**Phosphotyrosine site changes after 56 hours of PORCN inhibition in HPAF-II pancreatic cancer xenografts in mice**

Mice carrying orthotopic tumours of the Wnt-dependent human pancreatic cancer line HPAF-II were treated for 56 hours with vehicle or ETC-159. ETC-159 inhibits porcupine (PORCN), which Wnt ligands need for secretion, and so switches off Wnt signalling. Tyrosine-phosphorylated peptides were captured from tumour digests with anti-phosphotyrosine antibodies. Wnt inhibition in such tumours is known to raise ERK (MAPK) activity, and this enrichment shows which receptor tyrosine kinases and adaptors respond. Unexpectedly, the study found that EPHA2, whose tyrosine phosphorylation rises with Wnt inhibition, restrains rather than drives EGFR and ERK activation in these tumours.

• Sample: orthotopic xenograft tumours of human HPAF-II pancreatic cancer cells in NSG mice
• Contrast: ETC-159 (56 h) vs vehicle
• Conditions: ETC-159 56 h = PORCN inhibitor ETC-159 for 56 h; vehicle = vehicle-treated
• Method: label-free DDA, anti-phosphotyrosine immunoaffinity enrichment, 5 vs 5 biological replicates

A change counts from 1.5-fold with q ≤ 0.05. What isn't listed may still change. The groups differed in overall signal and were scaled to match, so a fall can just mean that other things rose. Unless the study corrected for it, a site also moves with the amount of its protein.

Of 1447 phosphotyrosine sites compared, 145 were higher and 122 lower in “ETC-159 56 h” than in “vehicle”.

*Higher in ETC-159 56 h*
MUC1 Y1229 [P15941]: 13x, q=0.02; PSMA2 Y101 [P25787]: 13x, q=0.05; PEAK1 Y641 [Q9H792]: 12x, q=0.0008; RAB1B Y5 [Q9H0U4]: 9x, q=0.02; PLEKHA6 Y492 [Q9Y2H5]: 8.6x, q=0.03; SDCBP Y46 [O00560]: 7x, q=0.007; RAB5C Y83 [P51148]: 6.1x, q=0.04; EIF4H Y86 [Q15056]: 6.1x, q=0.0009; C11orf52 Y78 [Q96A22]: 5.4x, q=0.002; SGMS2 Y59 [Q8NHU3]: 5.2x, q=0.01.
EZR Y116 [P15311]: 4.7x, q=0.03; ERBB2 Y1248 [P04626]: 4.5x, q=0.002; TJP2 Y574 [Q9UDY2]: 4.4x, q=0.007; KLC2 Y345 [Q9H0B6]: 4.4x, q=0.03; RAB1A Y8 [P62820]: 4.3x, q=0.03; DOK1 Y398 [Q99704]: 4.2x, q=0.0007; H2BC21 Y41 [Q16778]: 3.5x, q=0.001; MUC1 Y1212 [P15941]: 3.5x, q=0.05; DSG2 Y968 [Q14126]: 3.5x, q=0.01; DOK1 Y296 [Q99704]: 3.4x, q=0.004.
ERBB2 Y877 [P04626]: 3.4x, q=0.008; YWHAG Y216 [P61981]: 3.4x, q=0.01; PTK2 Y397 [Q05397]: 3.3x, q=0.03; SDCBP2 Y5 [Q9H190]: 3.3x, q=0.02; ABL1 Y257 [P00519]: 3.1x, q=0.03; CYSRT1 Y12 [A8MQ03]: 3x, q=3e-05; ITGB1 Y783 [P05556]: 3x, q=0.004; EPHB6 Y669 [O15197]: 3x, q=0.0009; SBF2 Y1518 [Q86WG5]: 2.9x, q=0.03; GAREM1 Y453 [Q9H706]: 2.9x, q=0.03.
EPS8L1 Y529 [Q8TE68]: 2.8x, q=0.04; PTK6 Y447 [Q13882]: 2.8x, q=0.0005; FGD5 Y1199 [Q6ZNL6]: 2.7x, q=0.006; BAIAP2L1 Y163 [Q9UHR4]: 2.7x, q=0.006; ABHD17C Y42 [Q6PCB6]: 2.6x, q=0.006; EHD1 Y453 [Q9H4M9]: 2.6x, q=0.008; ARHGAP35 Y1087 [Q9NRY4]: 2.6x, q=0.03; PKP3 Y176 [Q9Y446]: 2.6x, q=0.007; MAPK3 Y204 [P27361]: 2.5x, q=0.03; EPHA2 Y588 [P29317]: 2.5x, q=0.02.
GPRC5C Y387 [Q9NQ84]: 2.5x, q=0.0006; OCLN Y47 [Q16625]: 2.5x, q=0.03; ERBB3 Y1328 [P21860]: 2.4x, q=0.009; DSC2 Y853 [Q02487]: 2.4x, q=0.0006; PRKCD Y313 [Q05655]: 2.4x, q=0.007; BAIAP2 Y337 [Q9UQB8]: 2.4x, q=0.0006; MAPK1 Y187 [P28482]: 2.4x, q=0.02; CALM3 Y100 [P0DP25]: 2.4x, q=0.001; BAIAP2L1 Y380 [Q9UHR4]: 2.3x, q=0.005; ADAM28 Y735 [Q9UKQ2]: 2.3x, q=0.0005.
FRK Y387 [P42685]: 2.3x, q=0.001; RAB11B Y8 [Q15907]: 2.3x, q=0.01; ISG15 Y140 [P05161]: 2.3x, q=0.02; SHB Y246 [Q15464]: 2.3x, q=0.009; KRT19 Y130 [P08727]: 2.3x, q=0.008; GPRC5A Y350 [Q8NFJ5]: 2.3x, q=0.01; EPHB2 Y800 [P29323]: 2.3x, q=0.01; EPHA1 Y781 [P21709]: 2.3x, q=0.02; LDLR Y845 [P01130]: 2.3x, q=0.005; PYGB Y473 [P11216]: 2.2x, q=0.01.
BAIAP2L1 Y293 [Q9UHR4]: 2.2x, q=0.008; PPL Y1270 [O60437]: 2.2x, q=0.008; ARPC3 Y47 [O15145]: 2.1x, q=0.04; ARHGAP35 Y1105 [Q9NRY4]: 2.1x, q=0.0005; PTCHD1 Y636 [Q96NR3]: 2.1x, q=0.004; EPHA2 Y628 [P29317]: 2.1x, q=0.009; PLIN3 Y95 [O60664]: 2.1x, q=0.001; SIGIRR Y402 [Q6IA17]: 2.1x, q=0.009; KRT19 Y131 [P08727]: 2.1x, q=0.005; DSC2 Y823 [Q02487]: 2.1x, q=0.008.
CRB3 Y93 [Q9BUF7]: 2.1x, q=0.005; C6orf132 Y769 [Q5T0Z8]: 2.1x, q=0.009; SND1 Y533 [Q7KZF4]: 2.1x, q=0.03; EPHA2 Y772 [P29317]: 2x, q=0.001; LNPEP Y46 [Q9UIQ6]: 2x, q=0.008; PDCD6IP Y319 [Q8WUM4]: 2x, q=0.03; SPRY4 Y52 [Q9C004]: 2x, q=0.01; CSTB Y97 [P04080]: 2x, q=0.009; EPS8 Y252 [Q12929]: 2x, q=0.009; CTTN Y334 [Q14247]: 2x, q=0.009.
CTNNA1 Y177 [P35221]: 1.9x, q=0.01; ADGRG6 Y1196 [Q86SQ4]: 1.9x, q=0.002; PLEKHA6 Y498 [Q9Y2H5]: 1.9x, q=0.003; C6orf132 Y1158 [Q5T0Z8]: 1.9x, q=0.05; ANXA2 Y238 [P07355]: 1.9x, q=0.01; TC2N Y154 [Q8N9U0]: 1.9x, q=0.006; KALRN Y2302 [O60229]: 1.9x, q=0.01; IQGAP1 Y1284 [P46940]: 1.9x, q=0.04; PKP2 Y10 [Q99959]: 1.9x, q=0.009; DSG2 Y979 [Q14126]: 1.9x, q=0.005.
DPP3 Y6 [Q9NY33]: 1.9x, q=0.03; SDCBP2 Y93 [Q9H190]: 1.9x, q=0.008; EML4 Y226 [Q9HC35]: 1.8x, q=0.005; EIF5 Y313 [P55010]: 1.8x, q=0.03; MET Y1234 [P08581]: 1.8x, q=0.03; PLPBP Y69 [O94903]: 1.8x, q=0.04; PLD1 Y55 [Q13393]: 1.8x, q=0.04; MPP7 Y417 [Q5T2T1]: 1.8x, q=0.01; PAG1 Y317 [Q9NWQ8]: 1.8x, q=0.01; KLC1 Y360 [Q07866]: 1.8x, q=0.01.
NEU2 Y179 [Q9Y3R4]: 1.8x, q=0.0009; C11orf52 Y103 [Q96A22]: 1.8x, q=0.02; MUC1 Y1191 [P15941]: 1.8x, q=0.02; PKM Y105 [P14618]: 1.8x, q=0.04; EHD4 Y518 [Q9H223]: 1.8x, q=0.007; LCK Y470 [P06239]: 1.8x, q=0.009; LCK Y192 [P06239]: 1.8x, q=0.006; MRPL58 Y49 [Q14197]: 1.7x, q=0.03; PLEC Y3134 [Q15149]: 1.7x, q=0.04; EHD4 Y456 [Q9H223]: 1.7x, q=0.02.
OSBP Y767 [P22059]: 1.7x, q=0.03; EGFR Y1197 [P00533]: 1.7x, q=0.01; TSPAN3 Y252 [O60637]: 1.7x, q=0.05; GLUD1 Y512 [P00367]: 1.7x, q=0.02; DSC2 Y821 [Q02487]: 1.7x, q=0.02; JAK2 Y570 [O60674]: 1.7x, q=0.05; PLEKHA5 Y436 [Q9HAU0]: 1.7x, q=0.04; DCBLD2 Y565 [Q96PD2]: 1.7x, q=0.008; CD2AP Y361 [Q9Y5K6]: 1.7x, q=0.01; RASA1 Y389 [P20936]: 1.7x, q=0.007.
CRIP2 Y75 [P52943]: 1.7x, q=0.02; LYN Y473 [P07948]: 1.7x, q=0.02; RAB34 Y225 [Q9BZG1-4]: 1.6x, q=0.02; STXBP1 Y473 [P61764]: 1.6x, q=0.008; GDI2 Y203 [P50395]: 1.6x, q=0.04; GPRC5C Y370 [Q9NQ84]: 1.6x, q=0.02; ZC3HAV1 Y410 [Q7Z2W4]: 1.6x, q=0.03; EPHB4 Y906 [P54760]: 1.6x, q=0.04; CFL1 Y89 [P23528]: 1.6x, q=0.008; IFNGR1 Y311 [P15260]: 1.6x, q=0.03.
GPRC5A Y347 [Q8NFJ5]: 1.6x, q=0.01; PDLIM5 Y251 [Q96HC4]: 1.6x, q=0.02; ANXA11 Y279 [P50995]: 1.6x, q=0.02; PRAG1 Y413 [Q86YV5]: 1.6x, q=0.03; MPZL1 Y263 [O95297]: 1.6x, q=0.02; POF1B Y532 [Q8WVV4]: 1.6x, q=0.02; C6orf132 Y1177 [Q5T0Z8]: 1.5x, q=0.02; EPHB4 Y614 [P54760]: 1.5x, q=0.02; LDLR Y828 [P01130]: 1.5x, q=0.01; TSPAN6 Y242 [O43657]: 1.5x, q=0.02.

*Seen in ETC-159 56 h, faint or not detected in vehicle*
TAGLN2 Y8 [P37802]: 4/5 replicates; PLEK2 Y280 [Q9NYT0]: 4/5 replicates; HP1BP3 Y379 [Q5SSJ5]: 4/5 replicates; MYH10 Y194 [P35580]: 4/5 replicates; PACS1 Y251 [Q6VY07]: 5/5 replicates.

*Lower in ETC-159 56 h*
SDCBP Y50 [O00560]: 8.6x, q=0.005; EPHB3 Y754 [P54753]: 7x, q=1e-05; RPS24 Y81 [P62847]: 6x, q=0.001; EPHB3 Y600 [P54753]: 5.7x, q=3e-05; EFNB1 Y313 [P98172]: 5x, q=0.0005; HMGB1 Y109 [P09429]: 3.6x, q=0.04; CLDN2 Y194 [P57739]: 3.4x, q=4e-05; TBL2 Y319 [Q9Y4P3]: 3.3x, q=0.0005; SIGIRR Y313 [Q6IA17]: 3.2x, q=0.04; NDC80 Y458 [O14777]: 3.2x, q=0.01; EFNB1 Y329 [P98172]: 3.1x, q=0.01; EPHB3 Y792 [P54753]: 3x, q=0.001; EIF2S1 Y150 [P05198]: 3x, q=0.0006; CLDN2 Y198 [P57739]: 2.4x, q=0.001; KIRREL1 Y745 [Q96J84]: 2.4x, q=0.004; SHB Y444 [Q15464]: 2.3x, q=0.002; PRKAR2A Y352 [P13861]: 2.2x, q=0.03; HGS Y132 [O14964]: 2.1x, q=0.04; PIK3C2B Y1401 [O00750]: 2x, q=0.01.
MARK3 Y690 [P27448]: 2x, q=0.03; MAP4K5 Y31 [Q9Y4K4]: 2x, q=0.01; NIBAN2 Y482 [Q96TA1]: 2x, q=0.005; NECTIN3 Y486 [Q9NQS3]: 2x, q=0.002; EEF1A1P5 Y177 [Q5VTE0]: 1.9x, q=0.005; RPL8 Y133 [P62917]: 1.9x, q=0.01; PSMB5 Y220 [P28074]: 1.9x, q=0.03; BPNT2 Y295 [Q9NX62]: 1.9x, q=0.03; ESD Y202 [P10768]: 1.9x, q=0.004; ERLIN1 Y264 [O75477]: 1.9x, q=0.009; FLNC Y336 [Q14315]: 1.9x, q=0.02; PALLD Y1249 [Q8WX93]: 1.9x, q=0.007; LYN Y306 [P07948]: 1.9x, q=0.008; BUD31 Y97 [P41223]: 1.8x, q=0.01; ABL1 Y264 [P00519]: 1.8x, q=0.03; PFN1 Y129 [P07737]: 1.8x, q=0.02; PRMT1 Y199 [Q99873]: 1.8x, q=0.008; LYN Y265 [P07948]: 1.8x, q=0.02; AFAP1L1 Y446 [Q8TED9]: 1.8x, q=0.02.
SPRED1 Y292 [Q7Z699]: 1.8x, q=0.006; PKP3 Y390 [Q9Y446]: 1.8x, q=0.02; PAPSS2 Y20 [O95340]: 1.8x, q=0.02; AFDN Y94 [P55196]: 1.8x, q=0.002; HIPK2 Y361 [Q9H2X6]: 1.8x, q=0.01; CALR Y109 [P27797]: 1.8x, q=0.04; WDR48 Y568 [Q8TAF3]: 1.7x, q=0.02; GPRC5B Y376 [Q9NZH0]: 1.7x, q=0.009; PTK2 Y576 [Q05397]: 1.7x, q=0.03; DYRK3 Y369 [O43781]: 1.7x, q=0.007; GTF2I Y920 [P78347]: 1.7x, q=0.006; PCDH7 Y948 [O60245]: 1.7x, q=0.008; PLEKHA5 Y18 [Q9HAU0]: 1.7x, q=0.005; IL13RA1 Y405 [P78552]: 1.7x, q=0.01; PGAM1 Y92 [P18669]: 1.6x, q=0.04; RAP2C Y166 [Q9Y3L5]: 1.6x, q=0.04; SRSF7 Y14 [Q16629]: 1.6x, q=0.007; H2BC13 Y41 [Q99880]: 1.6x, q=0.01; VDAC3 Y67 [Q9Y277]: 1.6x, q=0.03.
RPS2 Y133 [P15880]: 1.6x, q=0.04; AGPS Y387 [O00116]: 1.6x, q=0.005; RAB13 Y5 [P51153]: 1.6x, q=0.01; AFDN Y253 [P55196]: 1.6x, q=0.04; PTBP1 Y127 [P26599]: 1.6x, q=0.002; QARS1 Y491 [P47897]: 1.6x, q=0.004; ERP29 Y66 [P30040]: 1.6x, q=0.008; RPS16 Y82 [P62249]: 1.6x, q=0.008; PKP2 Y626 [Q99959]: 1.6x, q=0.02; DCBLD2 Y597 [Q96PD2]: 1.6x, q=0.03; DYNLL1 Y65 [P63167]: 1.6x, q=0.04; RARS1 Y291 [P54136]: 1.6x, q=0.03; CAPG Y252 [P40121]: 1.6x, q=0.04; NCL Y462 [P19338]: 1.5x, q=0.004; HNRNPUL1 Y510 [Q9BUJ2]: 1.5x, q=0.02; RPL23 Y38 [P62829]: 1.5x, q=0.02; SLC20A2 Y423 [Q08357]: 1.5x, q=0.03.

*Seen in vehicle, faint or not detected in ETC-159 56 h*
AFAP1L2 Y413 [Q8N4X5]: 5/5 replicates; HSP90B1 Y677 [P14625]: 5/5 replicates; HNRNPL Y574 [P14866]: 4/5 replicates; CTNNA1 Y237 [P35221]: 5/5 replicates; KIRREL1 Y625 [Q96J84]: 4/5 replicates; SPTAN1 Y1261 [Q13813]: 4/5 replicates; DAB2IP Y833 [Q5VWQ8]: 4/5 replicates; CTNND1 Y174 [O60716]: 5/5 replicates.
HSP90B1 Y652 [P14625]: 5/5 replicates; CORO1C Y301 [Q9ULV4]: 5/5 replicates; LMNB2 Y319 [Q03252]: 4/5 replicates; PLEK2 Y35 [Q9NYT0]: 4/5 replicates; CFL1 Y68 [P23528]: 4/5 replicates; RFFL Y34 [Q8WZ73]: 4/5 replicates; MAPK11 Y182 [Q15759]: 4/5 replicates; MYH4 Y820 [Q9Y623]: 4/5 replicates.
TXNRD1 Y163 [Q16881]: 4/5 replicates; CCT8 Y436 [P50990]: 5/5 replicates; PKP2 Y12 [Q99959]: 4/5 replicates; TTN Y24330 [Q8WZ42]: 4/5 replicates; FLNB Y632 [O75369]: 5/5 replicates; LIN9 Y376 [Q5TKA1]: 4/5 replicates; GPD2 Y601 [P43304]: 5/5 replicates; ABI2 Y213 [Q9NYB9]: 4/5 replicates.
CLDN23 Y223 [Q96B33]: 5/5 replicates; CILK1 Y87 [Q9UPZ9]: 5/5 replicates; PKP4 Y114 [Q99569]: 5/5 replicates; SHANK2 Y523 [Q9UPX8]: 4/5 replicates; RACK1 Y228 [P63244]: 4/5 replicates; DOP1B Y1092 [Q9Y3R5]: 5/5 replicates; TIA1 Y149 [P31483]: 4/5 replicates; GARS1 Y453 [P41250]: 5/5 replicates.
ABCC3 Y897 [O15438]: 4/5 replicates; DRAM2 Y247 [Q6UX65]: 5/5 replicates; UBE2N Y34 [P61088]: 4/5 replicates; RCC2 Y359 [Q9P258]: 4/5 replicates; CTNNA1 Y779 [P35221]: 5/5 replicates; ABHD10 Y215 [Q9NUJ1]: 4/5 replicates; HSPA8 Y183 [P11142]: 5/5 replicates; PDGFRB Y683 [P09619]: 5/5 replicates.
ATP8A1 Y501 [Q9Y2Q0]: 5/5 replicates; CD46 Y378 [P15529]: 4/5 replicates; YWHAQ Y128 [P27348]: 5/5 replicates; KIAA1217 Y397 [Q5T5P2]: 4/5 replicates; SERPINB5 Y166 [P36952]: 5/5 replicates; EHD4 Y451 [Q9H223]: 4/5 replicates; HSPA8 Y149 [P11142]: 4/5 replicates; RHOT1 Y465 [Q8IXI2]: 4/5 replicates.

Tyrosine sites on ERBB2 (Y1248 and the activation-loop Y877), focal adhesion kinase Y397, DOK1, ABL1 and sprouty-4 are higher after treatment, consistent with increased receptor tyrosine kinase signalling. Several sites on EPHB3 and its ligand ephrin-B1 are lower. The tumours include mouse stromal and immune cells, and the data were matched only to human sequences, so some rows may reflect host cells.